**PLCB1, 1-phosphatidylinositol 4,5-bisphosphate phosphodiesterase beta-1 in Homo sapiens**

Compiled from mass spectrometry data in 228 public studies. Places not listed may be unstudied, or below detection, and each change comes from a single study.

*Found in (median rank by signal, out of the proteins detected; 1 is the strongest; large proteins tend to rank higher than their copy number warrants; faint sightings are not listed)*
* premotor cortex  no. 52 of 3700 (1 study)
* pancreatic stroma  no. 250 of 5300 (1 study)
* dorsolateral prefrontal cortex  no. 190 of 2800 (1 study)
* perirhinal cortex  no. 260 of 4900 (1 study)
* prefrontal cortex  no. 170 of 1600 (3 studies, 120 to 240)
* iPSC-derived cortical neurons  no. 300 of 4600 (1 study)
* CA1 region of hippocampus  no. 350 of 5300 (1 study)
* frontal cortex  no. 300 of 3500 (6 studies, 130 to 730)
* entorhinal cortex  no. 380 of 4800 (1 study)
* exocrine pancreas parenchyma  no. 510 of 5900 (1 study)
* cerebral cortex  no. 500 of 5500 (5 studies, 130 to 820)
* hippocampus  no. 450 of 4100 (4 studies, 350 to 780)
* frontal lobe  no. 410 of 3000 (1 study)
* meninges  no. 380 of 2400 (1 study)
* temporal cortex  no. 590 of 4800 (2 studies, 530 to 640)
* brain  no. 630 of 4700 (5 studies, 410 to 1900)
* dentate gyrus  no. 710 of 4900 (1 study)
* occipital cortex  no. 640 of 3800 (1 study)
* cerebellar cortex  no. 430 of 1500 (1 study)
* parietal cortex  no. 710 of 3700 (1 study)
* sensorimotor cortex  no. 750 of 3200 (1 study)
* motor cortex  no. 750 of 3000 (1 study)
* white matter  no. 790 of 3100 (4 studies, 180 to 1300)
* amygdala  no. 620 of 1700 (1 study)
* middle temporal gyrus  no. 850 of 3200 (1 study)
* substantia nigra  no. 850 of 3200 (4 studies, 180 to 1100)
* temporal lobe  no. 930 of 3800 (1 study)
* iPSC-derived midbrain progenitor cells  no. 1200 of 6700 (1 study)
* Ishikawa cells  no. 1300 of 6800 (1 study)
* cortical organoids  no. 1100 of 4900 (3 studies, 750 to 1700)
* brain parenchyma  no. 370 of 570 (1 study)
* high-grade glioma  no. 1100 of 4600 (1 study)
* olfactory bulb  no. 920 of 3000 (2 studies, 650 to 1200)
* HFFF-TERT fibroblasts (Homo sapiens with human cytomegalovirus)  no. 1300 of 5800 (1 study)
* heart left ventricle  no. 1300 of 4000 (2 studies, 1100 to 1500)
* soleus muscle  no. 1600 of 5800 (1 study)
* cerebellum  no. 1200 of 3500 (4 studies, 580 to 2000)
* midbrain organoids  no. 1800 of 6300 (1 study)
* hippocampal graft (Homo sapiens with Mus musculus)  no. 2000 of 7600 (1 study)
* trophectoderm-like cells  no. 2200 of 8600 (1 study)
* brainstem  no. 1600 of 4000 (1 study)
* cerebral organoids  no. 2100 of 6800 (4 studies, 1500 to 4100)
* LGG275 astrocytoma cells  no. 1900 of 5300 (1 study)
* MRC-5 cells  no. 2000 of 5900 (1 study)
* RS4;11 cells  no. 2000 of 5800 (1 study)
* KCNR cells  no. 2500 of 8700 (1 study)
* MRC-5 cells (Homo sapiens with Simian adenovirus Y25 with Severe acute respiratory syndrome coronavirus 2)  no. 2100 of 5900 (1 study)
* Purkinje cells  no. 1600 of 3400 (1 study)
* NB1 cells  no. 2600 of 8300 (2 studies, 1700 to 3500)
* glioblastoma tumor  no. 1700 of 3100 (1 study)
* fibroblasts (Homo sapiens with Murine respirovirus)  no. 2700 of 7300 (1 study)
* fibroblasts  no. 2700 of 7300 (1 study)
* pancreatic islets  no. 2200 of 4700 (1 study)
* iPSC-derived neurons  no. 2800 of 7500 (4 studies, 1400 to 5600)
* MelJuSo cells  no. 2600 of 6700 (1 study)
* HFFF-TERT fibroblasts  no. 2700 of 6900 (2 studies, 2400 to 3000)
* medulla oblongata  no. 1800 of 2900 (1 study)
* glioblastoma cells  no. 2800 of 6800 (4 studies, 1300 to 5300)
* cardiac organoids  no. 2800 of 6600 (1 study)
* 1321N1 cells  no. 3600 of 11000 (1 study)
* U251 cells  no. 2800 of 6600 (2 studies, 2500 to 3100)
* Huh7 cells (Homo sapiens with SARS coronavirus)  no. 2800 of 6500 (1 study)
* hCMEC/D3 cells  no. 2000 of 3200 (1 study)
* HFFF-TERT fibroblasts (Homo sapiens with Vaccinia virus)  no. 2900 of 6900 (2 studies, 2600 to 3200)
* induced neurons  no. 2900 of 6700 (4 studies, 2000 to 4200)
* Huh7 cells  no. 3400 of 9000 (4 studies, 2100 to 4500)
* nasal mucosa  no. 2300 of 4000 (1 study)
* kidney tubulointerstitium  no. 3000 of 6800 (1 study)
* cholangiocytes  no. 3200 of 7500 (1 study)
* iPSC-derived astrocytes (Homo sapiens with JC polyomavirus)  no. 3200 of 7600 (1 study)
* Hs 578T cells  no. 2800 of 5600 (2 studies, 2800 to 2900)
* LS180 cells  no. 3900 of 11000 (1 study)
* synovial membrane  no. 3200 of 7000 (1 study)
* MCF7 cells  no. 3100 of 6500 (10 studies, middle half 2500 to 4100)
* SK-MEL-28 cells  no. 4000 of 11000 (1 study)
* telencephalic organoids  no. 2900 of 5900 (1 study)
* Flp-In T-REx 293 cells  no. 3500 of 8300 (1 study)
* UM-UC-3 cells  no. 2200 of 3100 (1 study)
* placenta barrier model  no. 3300 of 7000 (1 study)
* GSC456 glioblastoma stem cells  no. 3300 of 7000 (1 study)
* HepG2 cells  no. 3600 of 8200 (7 studies, 1800 to 4900)
* HFFF-TERT fibroblasts (Homo sapiens with Human betaherpesvirus 5)  no. 3600 of 7800 (1 study)
* iPSC-derived neural cells  no. 3700 of 8300 (1 study)
* ovarian tumor  no. 3300 of 6400 (1 study)
* BE(2)-C cells  no. 3600 of 7400 (1 study)
* differentiated neural progenitor cells  no. 3300 of 5900 (1 study)
* brain organoids (Homo sapiens with Oropouche virus)  no. 3100 of 5200 (1 study)
* SK-N-BE(2) cells (Homo sapiens with Human alphaherpesvirus 3)  no. 3200 of 5600 (1 study)
* mesenchymal stem cells  no. 3500 of 6300 (1 study)
* left atrium  no. 3200 of 5300 (1 study)
* MAST109 cells  no. 4100 of 8700 (1 study)
* iPSC-derived dopaminergic neurons  no. 4100 of 8800 (1 study)
* endothelial colony forming cells  no. 4100 of 8300 (1 study)
* Ewing sarcoma cells  no. 3800 of 7300 (1 study)
* HCT116 cells  no. 4600 of 11000 (1 study)
* iPSC-derived neuronal cells  no. 3900 of 7600 (1 study)
* HCCLM3 cells  no. 3400 of 5800 (1 study)
* exocrine pancreas  no. 3700 of 6700 (1 study)
* right atrium  no. 3300 of 5200 (2 studies, 3200 to 3400)
* Huh7 cells (Homo sapiens with MERS coronavirus)  no. 3800 of 6900 (1 study)
* Hep3B2.1-7 cells  no. 3700 of 6600 (1 study)
* mesangial cells  no. 3800 of 6800 (1 study)
* dental pulp stem cells  no. 3000 of 4400 (1 study)
* SK-N-BE(2) cells  no. 3800 of 6600 (2 studies, 2500 to 5100)
* osteosarcoma cells  no. 4000 of 7100 (1 study)
* HEK293T cells  no. 4200 of 8000 (4 studies, 3800 to 6100)
* Jurkat cells  no. 4000 of 7000 (2 studies, 3800 to 4100)
* osteoblasts  no. 4000 of 7100 (1 study)
* WM239A cells  no. 4000 of 7200 (1 study)
* Mast97 cells  no. 4500 of 8700 (1 study)
* Caco-2 cells  no. 3900 of 6300 (2 studies, 3000 to 4800)
* cardiac endothelial cells  no. 4500 of 8400 (1 study)
* medulloblastoma tumor  no. 4500 of 8300 (1 study)
* LM2 cells  no. 4300 of 7400 (1 study)
* HEK293 cells  no. 4400 of 7900 (4 studies, 2600 to 5300)
* pancreatic tumor  no. 4500 of 8200 (2 studies, 3900 to 5200)
* pancreatic neuroendocrine neoplasm  no. 4200 of 7000 (1 study)
* tumor  no. 4000 of 6200 (1 study)
* HT-1080 cells  no. 4600 of 8200 (1 study)
* medulloblastoma  no. 4500 of 7700 (2 studies, 4400 to 4700)
* blood outgrowth endothelial cells  no. 4700 of 8300 (1 study)
* dermal microvascular endothelial cells  no. 4200 of 6500 (1 study)
* LPS141 cells  no. 4300 of 6600 (1 study)
* kidney  no. 4200 of 6400 (1 study)
* neurons  no. 4000 of 5800 (1 study)
* double-positive cells  no. 4000 of 5800 (1 study)
* kidney endothelial cells  no. 4900 of 8500 (1 study)
* MDA-MB-468 cells  no. 5600 of 11000 (1 study)
* EA.hy926 cells  no. 4700 of 7900 (2 studies, 3900 to 5600)
* SH-SY5Y cells  no. 5000 of 8700 (7 studies, 2200 to 6300)
* liver endothelial cells  no. 5000 of 8400 (1 study)
* HUVEC  no. 5100 of 8900 (2 studies, 4700 to 5500)
* kidney cortex  no. 4200 of 6200 (1 study)
* T-REx-293 cells  no. 5200 of 8900 (1 study)
* Caco-2 cells (Homo sapiens with Severe acute respiratory syndrome coronavirus 2)  no. 4700 of 7400 (1 study)
* T-ALL cells  no. 4800 of 7500 (1 study)
* U2OS cells  no. 5100 of 8300 (2 studies, 4300 to 5800)
* lentoid bodies  no. 5200 of 8700 (1 study)
* liver sinusoidal endothelial cells  no. 4600 of 6800 (1 study)
* lung endothelial cells  no. 5300 of 8500 (1 study)
* NCI-H660 cells  no. 5700 of 9500 (1 study)
* aortic endothelial cells  no. 5500 of 8600 (1 study)
* hTERT RPE-1 cells  no. 5000 of 7100 (1 study)
* TT cells  no. 5400 of 8100 (1 study)
* iPSC-derived cardiomyocytes  no. 6500 of 11000 (1 study)
* brain endothelial cells  no. 5800 of 8500 (1 study)
* IMR-90 cells  no. 5600 of 8100 (1 study)
* PSN1 cells  no. 6200 of 8900 (1 study)
* kidney tubular epithelial cells  no. 6400 of 9200 (1 study)
* D283 Med cells  no. 6600 of 9600 (1 study)
* prostate cancer cells  no. 6700 of 9600 (1 study)

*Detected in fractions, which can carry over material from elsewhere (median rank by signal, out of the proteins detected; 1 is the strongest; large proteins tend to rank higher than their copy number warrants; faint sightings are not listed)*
* angular gyrus, sarkosyl-insoluble fraction  no. 120 of 7500 (1 study)
* cerebral cortex, synaptoneurosomes  no. 150 of 5400 (1 study)
* white matter, extracellular vesicles  no. 120 of 3500 (1 study)
* cerebral cortex, sarkosyl-insoluble fraction  no. 130 of 1800 (1 study)
* angular gyrus, Sarkosyl-soluble fraction  no. 210 of 4000 (1 study)
* prefrontal cortex, large extracellular vesicles  no. 200 of 1100 (1 study)
* Brodmann area 39 cortex, sarkosyl-insoluble fraction  no. 220 of 1200 (1 study)
* HEK293 cells, nucleoplasm  no. 420 of 4000 (1 study)
* brain, total lysate  no. 220 of 1100 (1 study)
* brain, extracellular vesicles  no. 370 of 2400 (2 studies, 260 to 480)
* frontal cortex, aggregate-depleted supernatant  no. 330 of 1500 (1 study)
* iPSC-derived astrocytes, extracellular vesicles  no. 550 of 3600 (1 study)
* substantia nigra pars compacta, neuromelanin granules  no. 320 of 1200 (1 study)
* frontal cortex, high-speed pellet  no. 320 of 1100 (1 study)
* cerebral cortex, microvessels  no. 780 of 6100 (1 study)
* SUP-B15 cells, cell surface  no. 540 of 2300 (1 study)
* iPSC-derived astrocytes, extracellular vesicles (Homo sapiens with JC polyomavirus)  no. 680 of 3600 (1 study)
* T47D cells, mitochondria  no. 540 of 2100 (1 study)
* MDA-MB-231 cells, mitochondria  no. 570 of 2100 (1 study)
* fibroblasts, organelles (Homo sapiens with Murine respirovirus)  no. 1100 of 6700 (1 study)
* fibroblasts, organelles  no. 1100 of 6700 (1 study)
* Huh7 cells, cytoplasm  no. 1100 of 5700 (1 study)
* hippocampus, lysis buffer extract  no. 1300 of 4300 (1 study)
* LAPC-4 cells, extracellular vesicles  no. 1500 of 5600 (1 study)
* fibroblasts, cytosol (Homo sapiens with Murine respirovirus)  no. 1600 of 5900 (1 study)
* fibroblasts, cytosol  no. 1700 of 6100 (1 study)
* fibroblasts, nucleus  no. 1900 of 6600 (1 study)
* fibroblasts, nucleus (Homo sapiens with Murine respirovirus)  no. 2000 of 6600 (1 study)

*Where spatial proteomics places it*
* cytosol, including cytoskeleton  HCC827 cells, NCI-H322 cells
* plasma membrane (UniProt gives nucleus and cytoplasm)  U2OS cells, HEK293 cells

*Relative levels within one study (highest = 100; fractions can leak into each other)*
* thyroid cancer cells 100, central nervous system cancer cell lines 34, liver cancer cell lines 21, autonomic ganglia cancer cell lines 16, down to upper aerodigestive tract cancer cell lines 6
* HCC1569 cells 100, MCF7 cells 74, HCC70 cells 73, HCC1187 cells 31, down to SK-BR-3 cells 18
* MCF7 cells 100, T47D cells 35, CAL-51 cells 28, HCC38 cells 23, down to SUM149PT cells 14
* MDA-MB-453 cells 100, HCC2157 cells 97, SUM185PE cells 91, HCC1599 cells 68, down to HCC1937 cells 51
* RS4;11 cells 100, PL-21 cells 12, ME-1 cells 3, Mono-Mac-6 cells 2
* COG-LL-402h cells 100, COG-LL-394h cells 100, LC4-1 cells 87, HAL-01 cells 85, down to CCRF-SB cells 16
* HepG2 cells 100, Hep3B cells 80, HuH-6 cells 68, Huh7 cells 61, down to SNU-387 cells 9
* HepG2 cells 100, Hep3B cells 80, Huh-6 cells 68, Huh7 cells 60, down to SNU-387 cells 9

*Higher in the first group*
* human C3A hepatocellular carcinoma cells | 3D culture vs 2D culture | 3× (n=3)
* human cerebral organoids derived from stem cells | day 43 vs day 0 of differentiation | 1.5× (n=4)
* human cerebral organoids derived from stem cells | day 70 vs day 0 of differentiation | 2.4× (n=4)
* human cerebral organoids derived from stem cells | day 120 vs day 0 of differentiation | 3.5× (n=4)
* 10-week cortical organoids differentiated from human induced pluripotent stem cells vs human induced pluripotent stem cells (UCLiOO017-A-1 line) | cortical organoids (IDMA medium) vs undifferentiated iPSCs | quantified only in IDMA organoid (n=3)
* 10-week cortical organoids differentiated from human induced pluripotent stem cells vs human induced pluripotent stem cells (UCLiOO017-A-1 line) | cortical organoids (BrainPhys medium) vs undifferentiated iPSCs | quantified only in BrainPhys organoid (n=3)
* embryoid bodies differentiated from human HS980 embryonic stem cells vs human HS980 embryonic stem cells | embryoid body differentiation vs undifferentiated stem cells | 2.4× (n=3)
* human HCC827 lung adenocarcinoma cells | gefitinib-resistant HCC827/GR vs parental HCC827 | quantified only in GR resistant (n=3)
* human hiPSC-derived Ngn2-induced neurons vs human hiPSCs | Ngn2-induced neurons (18 days) vs hiPSCs | 23× (n=2)
* H9 human embryonic stem cells differentiating into induced neurons by NGN2 induction | day 1 vs day 0 of neuronal differentiation | 1.7× (n=2)
* H9 human embryonic stem cells differentiating into induced neurons by NGN2 induction | day 2 vs day 0 of neuronal differentiation | 3.1× (n=2)
* H9 human embryonic stem cells differentiating into induced neurons by NGN2 induction | day 4 vs day 0 of neuronal differentiation | 3.3× (n=2)
* H9 human embryonic stem cells differentiating into induced neurons by NGN2 induction | day 6 vs day 0 of neuronal differentiation | 3× (n=2); this study has 3 more such comparisons
* human iPSC-derived NGN2-induced glial-free excitatory neurons (igNeurons) differentiated from iPSCs | 9 days of differentiation vs undifferentiated iPSCs | quantified only in Day 9 (n=3)
* human iPSC-derived NGN2-induced glial-free excitatory neurons (igNeurons) differentiated from iPSCs | day 15 vs day 9 of differentiation | 2× (n=3)
* human iPSC-derived NGN2-induced glial-free excitatory neurons (igNeurons) differentiated from iPSCs | day 40 neurons vs undifferentiated iPSCs | quantified only in Day 40 (n=3)
* human iPSC-derived cells carrying doxycycline-inducible NGN2, cultured feeder-free | day 7 of neuronal induction vs undifferentiated iPSCs | 19× (n=3)
* human iPSC-derived cells carrying doxycycline-inducible NGN2, cultured feeder-free | day 14 of neuronal induction vs undifferentiated iPSCs | 41× (n=3)
* human KOLF2.1J iPSCs differentiated into neurons in culture | day 7 of neuronal differentiation vs undifferentiated iPSCs | 3.6× (n=5)
* human KOLF2.1J iPSCs differentiated into neurons in culture | day 10 of neuronal differentiation vs undifferentiated iPSCs | 6.6× (n=5)
* human KOLF2.1J iPSCs differentiated into neurons in culture | day 14 of neuronal differentiation vs undifferentiated iPSCs | 7.5× (n=5)
* human KOLF2.1J iPSCs differentiated into neurons in culture | day 21 of neuronal differentiation vs undifferentiated iPSCs | 8.7× (n=5)
* human KOLF2.1J iPSCs differentiated into neurons in culture | day 28 of neuronal differentiation vs undifferentiated iPSCs | 11× (n=5)
* human MCF7 breast cancer cells | STARD7 shRNA knockdown vs control shRNA | 1.6× (n=3)
* hSYN1::dTomato-positive cells FACS-sorted from telencephalic organoids grown from human H9 dual reporter stem cells | day 120 vs day 40 in hSYN1::dTomato+ neurons | 1.6× (n=3)
* human ReNcell neural stem cells differentiated into neurons | day 3 vs day 0 of neuronal induction, 2D culture | 1.5× (n=2)
* human ReNcell neural stem cells differentiated into neurons | day 8 vs day 0 of neuronal induction, 2D culture | 2.6× (n=2)
* human ReNcell neural stem cells differentiated into neurons | day 18 vs day 0 of neuronal induction, 2D culture | 2.8× (n=2)
* human ReNcell neural stem cells differentiated into neurons | day 3 vs day 0 of neuronal induction, 3D culture | 1.8× (n=2); this study has 2 more such comparisons
* in vitro differentiated human SGBS adipocytes | 10 µM TBBPA vs DMSO (8 days) | 1.5× (n=4)
* in vitro differentiated human SGBS adipocytes | 10 µM TCBPA vs DMSO (8 days) | 1.6× (n=4)
* human SH-SY5Y neuroblastoma cells | differentiated vs undifferentiated, wild type | 5.7× (n=3)
* intact dorsal forebrain-enriched telencephalic organoids grown from human H9 embryonic stem cells | day 90 vs day 60 | 1.5× (n=3)
* human U937 promonocytic cells | prostratin vs untreated | 1.4× (n=3)

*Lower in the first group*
* angular gyrus of human brain, sarkosyl-insoluble fraction | Alzheimer's disease vs age-matched controls | 1.7× (n=44)
* surgically resected breast tissue from patients with triple-negative breast cancer | triple-negative breast tumor vs matched adjacent non-tumor tissue | 1.8× (n=9)
* human Calu-3 lung adenocarcinoma cells | ancestral SARS-CoV-2 (7 days) vs UV-inactivated ancestral virus | 1.8× (n=3)
* brain microvessels isolated from post-mortem human cortex | development group (neonates and infants) vs children and adults | 2.5× (n=10)
* extracellular vesicles isolated from the interstitium of human colon tissue | colon tumour vs non-tumour mucosa | 3.2× (n=10)
* cultured human cells (FamB set) | Torin plus ATR inhibitor vs Torin alone | 1.3× (n=4)
* laser-microdissected epithelial cells from human fallopian tube lesions and high-grade serous carcinoma | invasive carcinoma vs FOXJ1-negative epithelium | 1.6× (n=6)
* human HEK293 cells | COX6B1 knockout vs wild type | 1.8× (n=3)
* human HEK293 wild-type cells | hypoxia (1% O2, 1 week) vs normoxia (21% O2) | 1.8× (n=3)
* human Huh7 hepatoma cells | MERS-CoV infection (24 h) vs mock | 1.5× (n=3)
* human Huh7.5 hepatoma cells transduced with lentivirus | Zika virus infection vs mock, in empty-vector control cells | 2.1× (n=4)
* human induced pluripotent stem cells 201B7 vs human dermal fibroblasts HDF1388 in culture | iPSC 201B7 vs parental dermal fibroblasts | quantified only in Fibroblasts (n=3)
* small extracellular vesicles from the supernatant of human iPSC-derived astrocytes | JC polyomavirus infection (day 14) vs mock infection | 1.9× (n=4)
* small extracellular vesicles from the supernatant of human iPSC-derived astrocytes | JC polyomavirus infection (day 21) vs mock infection | 1.8× (n=4)
* small extracellular vesicles from the supernatant of human iPSC-derived astrocytes | JC polyomavirus infection (day 28) vs mock infection | 1.8× (n=4)
* liver tissue from patients with hepatocellular carcinoma | hepatocellular carcinoma tumor vs adjacent non-tumor tissue | 2.8× (n=124)
* human MCF7 breast cancer cells | long-term estrogen-deprived (LTED) vs parental, both serum-starved and unstimulated | 2.3× (n=3)
* human MCF7 breast cancer cells | long-term estrogen-deprived (LTED) cells in their own estrogen-free medium vs parental cells in normal medium | 1.7× (n=3)
* human MCF7 breast cancer cells | tamoxifen-resistant (TAMR) cells with 4-hydroxytamoxifen vs parental cells in normal medium | 4× (n=3)
* laser-microdissected cells from formalin-fixed prostate tissue of a patient with signet ring cell carcinoma | signet ring carcinoma cells vs non-cancerous epithelial cells | 2.5× (n=3)
* human SK-N-BE2 neuroblastoma cells | VZV infection (48 h) vs uninfected | 1.5× (n=12)
* human SK-N-BE2 neuroblastoma cells | VZV infection (30 h) vs uninfected | 1.5× (n=4)
* human U251 glioblastoma cells under continuous temozolomide treatment | temozolomide for 21 days vs untreated | 1.7× (n=5)

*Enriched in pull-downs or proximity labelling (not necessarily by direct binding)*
* streptavidin pull-downs from human Flp-In T-REx HEK293 cells expressing BirA* fusion proteins, treated with tetracycline and biotin | EPHB6-BirA*-FLAG pull-down vs YFP-BirA*-FLAG control | quantified only in EPHB6 bait (n=3)
* streptavidin pull-downs of miniTurbo proximity labelling in human Flp-In T-REx 293 cells | LYN-miniTurbo pull-down vs GFP-miniTurbo, both DMSO | 3.3× (n=3)
* streptavidin pull-downs from human HEK293 T-REx cells expressing BirA*-FLAG fusions, induced with tetracycline and treated with biotin | EPHA2-BirA*-FLAG BioID vs YFP-BirA*-FLAG control | quantified only in EPHA2 BioID (n=3)

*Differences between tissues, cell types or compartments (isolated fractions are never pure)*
* extracellular vesicles isolated by density gradient from postmortem brain tissue of individuals with Alzheimer's disease | density fraction 4 (endo-lysosomal-enriched EVs) vs fraction 1 (plasma membrane-enriched EVs) | 1.5× lower (n=8)
* extracellular vesicles isolated by density gradient from postmortem brain tissue of individuals with Alzheimer's disease | density fraction 8 vs fraction 1 | 2× lower (n=5)
* Homo sapiens CD4+ T cells | nucleus vs cytosol, resting cells | 2.5× lower (n=3)
* Homo sapiens CD4+ T cells | membrane/organelle fraction vs cytosol, resting cells | 1.8× lower (n=3)
* cortical brain tissue of healthy adult humans | isolated cerebral vessels vs bulk cortical tissue | 5.8× lower (n=4)
* Homo sapiens | HepG2 cells vs PH5CH hepatocytes | 8.4× higher (n=3)
* extracellular vesicles from conditioned medium of human Jurkat cells | 30,000 g pellet vs 10,000 g pellet | 1.8× higher (n=3)
* extracellular vesicles from conditioned medium of human Jurkat cells | 100,000 g pellet vs 10,000 g pellet | 2.7× higher (n=3)
* sorted cells of the IDH1-mutant astrocytoma-derived line LGG275 after growth factor withdrawal | CD44-negative GLAST-negative oligodendrocyte-like cells vs CD44-positive GLAST-positive astrocyte-like cells | 2.3× lower (n=3)
* Homo sapiens | hSYN1::dTomato+ neurons vs SOX2::EGFP+ progenitors at day 120 | 2× higher (n=3)
* Homo sapiens | islets vs exocrine tissue, non-pregnant | 1.8× lower (n=6)
* Homo sapiens | skull vs vertebra | 3× higher (n=15)
* Homo sapiens trophectoderm stem cells | extracellular vesicles vs whole cell lysate | quantified only in EVs (n=6)
* laser-microdissected formalin-fixed post-mortem human brain tissue | white matter vs cortex in control brain | 1.9× lower (n=3)

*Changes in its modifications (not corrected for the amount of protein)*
* S1199 phosphorylation (Q9NQ66): human cardiac myocytes (HCM) in culture | 10% serum (10 min) vs untreated | 1.6× lower (n=4)
* S417 phosphorylation (Q9NQ66): human cardiac myocytes (HCM) in culture | 10% serum (10 min) vs untreated | 6.9× lower (n=4)
* S417 phosphorylation (Q9NQ66): human ML-1 cells | 10% serum (10 min) vs untreated | 4.7× lower (n=4)